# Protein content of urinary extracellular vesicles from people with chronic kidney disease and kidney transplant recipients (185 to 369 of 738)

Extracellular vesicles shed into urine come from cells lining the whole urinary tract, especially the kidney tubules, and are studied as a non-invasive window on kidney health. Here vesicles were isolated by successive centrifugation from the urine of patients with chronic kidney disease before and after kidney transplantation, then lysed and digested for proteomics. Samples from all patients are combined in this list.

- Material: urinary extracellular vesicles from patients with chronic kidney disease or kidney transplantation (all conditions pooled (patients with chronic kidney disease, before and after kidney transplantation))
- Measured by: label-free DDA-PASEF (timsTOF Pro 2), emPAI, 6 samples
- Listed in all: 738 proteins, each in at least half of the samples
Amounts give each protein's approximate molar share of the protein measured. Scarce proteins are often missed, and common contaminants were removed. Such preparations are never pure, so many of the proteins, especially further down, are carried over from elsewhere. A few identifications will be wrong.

185. TSG101, Tumor susceptibility gene 101 protein  1700 ppm
186. CD55, Complement decay-accelerating factor  1600 ppm
187. PEBP4, Phosphatidylethanolamine-binding protein 4  1600 ppm
188. DPP4, Dipeptidyl peptidase 4  1600 ppm
189. ANXA5, Annexin A5  1600 ppm
190. IGHV3-30-3, Immunoglobulin heavy variable 3-30-3  1600 ppm, detected in 3 of 6
191. LDHB, L-lactate dehydrogenase B chain  1600 ppm
192. ANXA11, Annexin A11  1600 ppm
193. BAIAP2, BAR/IMD domain-containing adapter protein 2  1600 ppm, detected in 5 of 6
194. DSP, Desmoplakin  1500 ppm
195. TFF2, Trefoil factor 2  1500 ppm
196. LGALS3, Galectin-3  1500 ppm
197. SERPINA7, Thyroxine-binding globulin  1500 ppm, detected in 5 of 6
198. RAB5B, Ras-related protein Rab-5B  1500 ppm, detected in 5 of 6
199. CST1, Cystatin-SN  1500 ppm
200. CD14, Monocyte differentiation antigen CD14  1500 ppm
201. BROX, BRO1 domain-containing protein BROX  1500 ppm
202. H2BC12/H2BC13/H2BC14/…, Histone H2B type 1-K  1500 ppm
203. ZG16B, Pancreatic adenocarcinoma up-regulated factor  1500 ppm
204. IGHV4-61/IGHV4-38-2/IGHV4-30-4/…, Immunoglobulin heavy variable 4-61  1500 ppm, detected in 5 of 6
205. C7, Complement component C7  1400 ppm, detected in 4 of 6
206. SERPING1, Plasma protease C1 inhibitor  1400 ppm
207. PRDX2, Peroxiredoxin-2  1400 ppm
208. TUBB4B, Tubulin beta-4B chain  1400 ppm, detected in 5 of 6
209. GGH, Gamma-glutamyl hydrolase  1400 ppm
210. PDCD6, Programmed cell death protein 6  1400 ppm
211. HRG, Histidine-rich glycoprotein  1400 ppm
212. CD81, CD81 antigen  1400 ppm
213. PRDX6, Peroxiredoxin-6  1400 ppm, detected in 5 of 6
214. ACP3, Prostatic acid phosphatase  1400 ppm
215. CA2, Carbonic anhydrase 2  1400 ppm, detected in 4 of 6
216. ITIH4, Inter-alpha-trypsin inhibitor heavy chain H4  1400 ppm
217. ALDOB, Fructose-bisphosphate aldolase B  1400 ppm
218. JCHAIN, Immunoglobulin J chain  1400 ppm
219. SECTM1, Secreted and transmembrane protein 1  1300 ppm
220. SLURP2, Secreted Ly-6/uPAR domain-containing protein 2  1300 ppm
221. GNAS, Guanine nucleotide-binding protein G(s) subunit alpha isoforms short  1300 ppm
222. IGLV6-57, Immunoglobulin lambda variable 6-57  1300 ppm, detected in 4 of 6
223. CAMP, Cathelicidin antimicrobial peptide  1300 ppm, detected in 4 of 6
224. RAB8A, Ras-related protein Rab-8A  1300 ppm, detected in 5 of 6
225. IGLV1-47, Immunoglobulin lambda variable 1-47  1300 ppm, detected in 5 of 6
226. C4A, Complement C4-A  1300 ppm, detected in 3 of 6
227. APOA2, Apolipoprotein A-II  1300 ppm
228. PARK7, Parkinson disease protein 7  1300 ppm
229. P0DOX2, Immunoglobulin alpha-2 heavy chain  1300 ppm
230. BLMH, Bleomycin hydrolase  1300 ppm
231. MVB12A, Multivesicular body subunit 12A  1300 ppm, detected in 4 of 6
232. CTBS, Di-N-acetylchitobiase  1300 ppm
233. PIK3IP1, Phosphoinositide-3-kinase-interacting protein 1  1300 ppm
234. THY1, Thy-1 membrane glycoprotein  1300 ppm
235. CCN5, CCN family member 5  1300 ppm, detected in 4 of 6
236. C9, Complement component C9  1300 ppm
237. YWHAG, 14-3-3 protein gamma  1300 ppm, detected in 5 of 6
238. FAM3C, Protein FAM3C  1300 ppm, detected in 5 of 6
239. GPRC5C, G-protein coupled receptor family C group 5 member C  1300 ppm
240. RNASE2, Non-secretory ribonuclease  1300 ppm
241. IGHV3-33, Immunoglobulin heavy variable 3-33  1300 ppm, detected in 3 of 6
242. IGKV1-16, Immunoglobulin kappa variable 1-16  1300 ppm, detected in 4 of 6
243. YWHAQ, 14-3-3 protein theta  1300 ppm, detected in 5 of 6
244. FN1, Fibronectin  1200 ppm
245. S100A6, Protein S100-A6  1200 ppm, detected in 5 of 6
246. S100P, Protein S100-P  1200 ppm
247. IGHV3-49, Immunoglobulin heavy variable 3-49  1200 ppm, detected in 5 of 6
248. SNCG, Gamma-synuclein  1200 ppm, detected in 3 of 6
249. GGT1/GGT2P, Glutathione hydrolase 1 proenzyme  1200 ppm
250. MARCKS, Myristoylated alanine-rich C-kinase substrate  1200 ppm, detected in 4 of 6
251. DEFA1/DEFA3, Neutrophil defensin 1  1200 ppm
252. VPS4A, Vacuolar protein sorting-associated protein 4A  1200 ppm, detected in 4 of 6
253. PROM1, Prominin-1  1200 ppm
254. H3-7, Histone H3-7  1200 ppm, detected in 5 of 6
255. IGKV1-12/IGKV1D-12, Immunoglobulin kappa variable 1-12  1200 ppm, detected in 3 of 6
256. GNA11, Guanine nucleotide-binding protein subunit alpha-11  1200 ppm
257. IGKV1D-33/IGKV1-33, Immunoglobulin kappa variable 1D-33  1200 ppm, detected in 5 of 6
258. SERPINF2, Alpha-2-antiplasmin  1200 ppm, detected in 5 of 6
259. IGHV3-9/IGHV3-43D, Immunoglobulin heavy variable 3-9  1200 ppm, detected in 4 of 6
260. CLEC3B, Tetranectin  1200 ppm, detected in 4 of 6
261. KRT8, Keratin, type II cytoskeletal 8  1200 ppm
262. MYL6, Myosin light polypeptide 6  1200 ppm, detected in 4 of 6
263. CFHR2, Complement factor H-related protein 2  1200 ppm, detected in 3 of 6
264. RALB, Ras-related protein Ral-B  1100 ppm, detected in 5 of 6
265. GDI2, Rab GDP dissociation inhibitor beta  1100 ppm
266. HSP90AA1, Heat shock protein HSP 90-alpha  1100 ppm
267. IGHV3-7, Immunoglobulin heavy variable 3-7  1100 ppm, detected in 3 of 6
268. CAB39, Calcium-binding protein 39  1100 ppm, detected in 5 of 6
269. MYO1C, Unconventional myosin-Ic  1100 ppm
270. SERPINA6, Corticosteroid-binding globulin  1100 ppm, detected in 5 of 6
271. EEF1A1/EEF1A1P5, Elongation factor 1-alpha 1  1100 ppm
272. HPR, Haptoglobin-related protein  1100 ppm, detected in 3 of 6
273. MDH1, Malate dehydrogenase, cytoplasmic  1100 ppm
274. UPK1A, Uroplakin-1a  1100 ppm
275. RAB10, Ras-related protein Rab-10  1100 ppm, detected in 4 of 6
276. TFF1, Trefoil factor 1  1100 ppm
277. RAP1A, Ras-related protein Rap-1A  1100 ppm, detected in 4 of 6
278. ITIH1, Inter-alpha-trypsin inhibitor heavy chain H1  1000 ppm, detected in 4 of 6
279. UPK1B, Uroplakin-1b  1000 ppm, detected in 5 of 6
280. VPS37B, Vacuolar protein sorting-associated protein 37B  1000 ppm, detected in 5 of 6
281. C5, Complement C5  1000 ppm
282. ACTN4/ACTN1, Alpha-actinin-4  1000 ppm
283. IGHA2, Immunoglobulin heavy constant alpha 2  1000 ppm
284. IGKV1-27, Immunoglobulin kappa variable 1-27  1000 ppm, detected in 3 of 6
285. BHMT, Betaine--homocysteine S-methyltransferase 1  1000 ppm, detected in 5 of 6
286. PSMA7, Proteasome subunit alpha type-7  1000 ppm, detected in 5 of 6
287. IGLV3-10, Immunoglobulin lambda variable 3-10  1000 ppm, detected in 4 of 6
288. GRN, Progranulin  1000 ppm
289. DPEP1, Dipeptidase 1  1000 ppm, detected in 5 of 6
290. ARRDC1, Arrestin domain-containing protein 1  1000 ppm
291. HSP90AB1, Heat shock protein HSP 90-beta  1000 ppm
292. IGLV3-9/IGLV3-21, Immunoglobulin lambda variable 3-9  990 ppm, detected in 5 of 6
293. C8B, Complement component C8 beta chain  960 ppm, detected in 4 of 6
294. REG1B, Lithostathine-1-beta  960 ppm, detected in 3 of 6
295. SAA4, Serum amyloid A-4 protein  950 ppm, detected in 3 of 6
296. SERPIND1, Heparin cofactor 2  950 ppm
297. ALDH1A1, Aldehyde dehydrogenase 1A1  950 ppm, detected in 4 of 6
298. FABP3, Fatty acid-binding protein, heart  950 ppm, detected in 3 of 6
299. EPS8L2, Epidermal growth factor receptor kinase substrate 8-like protein 2  930 ppm
300. GNAQ, Guanine nucleotide-binding protein G(q) subunit alpha  930 ppm, detected in 4 of 6
301. F12, Coagulation factor XII  920 ppm
302. GM2A, Ganglioside GM2 activator  920 ppm
303. PGLYRP2, N-acetylmuramoyl-L-alanine amidase  910 ppm, detected in 5 of 6
304. IGHV5-51, Immunoglobulin heavy variable 5-51  910 ppm, detected in 5 of 6
305. GPRC5B, G-protein coupled receptor family C group 5 member B  910 ppm
306. CD9, CD9 antigen  880 ppm
307. IGKV2D-29/IGKV2-29/IGKV2D-26, Immunoglobulin kappa variable 2D-29  880 ppm, detected in 4 of 6
308. CHMP4B, Charged multivesicular body protein 4b  870 ppm, detected in 4 of 6
309. PROCR, Endothelial protein C receptor  870 ppm, detected in 5 of 6
310. ANXA6, Annexin A6  870 ppm, detected in 5 of 6
311. PTGR1, Prostaglandin reductase 1  860 ppm, detected in 5 of 6
312. CAPN7, Calpain-7  860 ppm, detected in 5 of 6
313. IGKV3D-11/IGKV3-11, Immunoglobulin kappa variable 3D-11  860 ppm, detected in 3 of 6
314. GPX3, Glutathione peroxidase 3  860 ppm, detected in 4 of 6
315. TOLLIP, Toll-interacting protein  860 ppm, detected in 5 of 6
316. IGHV1-18/IGHV1-2, Immunoglobulin heavy variable 1-18  850 ppm, detected in 4 of 6
317. VTA1, Vacuolar protein sorting-associated protein VTA1 homolog  850 ppm, detected in 5 of 6
318. GPRC5A, Retinoic acid-induced protein 3  850 ppm
319. CRABP2, Cellular retinoic acid-binding protein 2  830 ppm, detected in 4 of 6
320. RNASE7, Ribonuclease 7  830 ppm
321. CCN3, CCN family member 3  830 ppm
322. SNAP23, Synaptosomal-associated protein 23  820 ppm, detected in 5 of 6
323. LY6D, Lymphocyte antigen 6D  820 ppm
324. LYVE1, Lymphatic vessel endothelial hyaluronic acid receptor 1  810 ppm
325. PSAP, Prosaposin  810 ppm
326. CAPN5, Calpain-5  810 ppm
327. SERPINA4, Kallistatin  800 ppm, detected in 4 of 6
328. FLOT1, Flotillin-1  800 ppm, detected in 4 of 6
329. LUM, Lumican  790 ppm
330. IGKV2-28/IGKV2D-28/IGKV2D-40/…, Immunoglobulin kappa variable 2-28  790 ppm, detected in 4 of 6
331. PLSCR1, Phospholipid scramblase 1  790 ppm
332. ANXA3, Annexin A3  790 ppm, detected in 5 of 6
333. CHGA, Chromogranin-A  780 ppm, detected in 5 of 6
334. NCCRP1, F-box only protein 50  780 ppm, detected in 5 of 6
335. LDHA, L-lactate dehydrogenase A chain  780 ppm, detected in 5 of 6
336. RRAS, Ras-related protein R-Ras  780 ppm, detected in 5 of 6
337. GSTM3, Glutathione S-transferase Mu 3  780 ppm, detected in 5 of 6
338. PRNP, Major prion protein  780 ppm, detected in 5 of 6
339. UEVLD, Ubiquitin-conjugating enzyme E2 variant 3  770 ppm, detected in 5 of 6
340. RAB3D, Ras-related protein Rab-3D  770 ppm, detected in 5 of 6
341. HSPA5, Endoplasmic reticulum chaperone BiP  760 ppm
342. VSIG4, V-set and immunoglobulin domain-containing protein 4  760 ppm
343. CKB, Creatine kinase B-type  760 ppm, detected in 5 of 6
344. AFM, Afamin  760 ppm, detected in 3 of 6
345. SOD3, Extracellular superoxide dismutase [Cu-Zn]  750 ppm, detected in 4 of 6
346. TMPRSS2, Transmembrane protease serine 2  750 ppm, detected in 5 of 6
347. KRT7, Keratin, type II cytoskeletal 7  740 ppm
348. SORD, Sorbitol dehydrogenase  740 ppm, detected in 4 of 6
349. IGFBP6, Insulin-like growth factor-binding protein 6  740 ppm, detected in 3 of 6
350. FOLR1, Folate receptor alpha  730 ppm, detected in 5 of 6
351. IGKV3D-20, Immunoglobulin kappa variable 3D-20  730 ppm, detected in 3 of 6
352. SCGB1A1, Uteroglobin  730 ppm, detected in 4 of 6
353. ATP5F1B, ATP synthase F(1) complex subunit beta, mitochondrial  730 ppm, detected in 4 of 6
354. ASAH1, Acid ceramidase  730 ppm
355. CFI, Complement factor I  730 ppm, detected in 4 of 6
356. RAP1B, Ras-related protein Rap-1b  730 ppm, detected in 3 of 6
357. MASP2, Mannan-binding lectin serine protease 2  720 ppm
358. CALR, Calreticulin  720 ppm, detected in 5 of 6
359. RNASE4, Ribonuclease 4  720 ppm, detected in 3 of 6
360. CHMP1B, Charged multivesicular body protein 1b  710 ppm, detected in 3 of 6
361. EGF, Pro-epidermal growth factor  710 ppm, detected in 5 of 6
362. CTSA, Lysosomal protective protein  700 ppm
363. SDC4, Syndecan-4  700 ppm, detected in 4 of 6
364. PDCD10, Programmed cell death protein 10  700 ppm, detected in 4 of 6
365. FBLN1, Fibulin-1  700 ppm, detected in 4 of 6
366. EHD1, EH domain-containing protein 1  700 ppm, detected in 3 of 6
367. HSPA1L, Heat shock 70 kDa protein 1-like  690 ppm, detected in 4 of 6
368. PODXL, Podocalyxin  690 ppm
369. ITIH2, Inter-alpha-trypsin inhibitor heavy chain H2  690 ppm